Danio rerio eif4g2b (Eukaryotic translation initiation factor 4 gamma 2) [A0A8M1N4J3]

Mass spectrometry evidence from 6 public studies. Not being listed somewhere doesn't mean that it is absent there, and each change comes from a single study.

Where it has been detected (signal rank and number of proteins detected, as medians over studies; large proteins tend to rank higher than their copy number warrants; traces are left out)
PAC2 cells | no. 940 of 6400 (1 study)
gastrointestinal tract | no. 790 of 1700 (1 study)
larval trunk | no. 1500 of 5700 (1 study)
liver | no. 2000 of 5200 (1 study)
embryo | no. 2800 of 7700 (1 study)
ventricle | no. 2600 of 5000 (1 study)
atrium | no. 2700 of 5300 (1 study)

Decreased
day 14 (stationary phase) vs day 8 (exponential phase) — zebrafish PAC2 embryonic cell line cultured cells — 2.2x (n=4)
day 28 (late stationary phase) vs day 4 (early exponential phase) — zebrafish PAC2 embryonic cell line cultured cells — 2.1x (n=3)
day 18 (early stationary phase) vs day 7 (mid-exponential phase) — zebrafish PAC2 embryonic cell line cultured cells — 1.8x (n=3)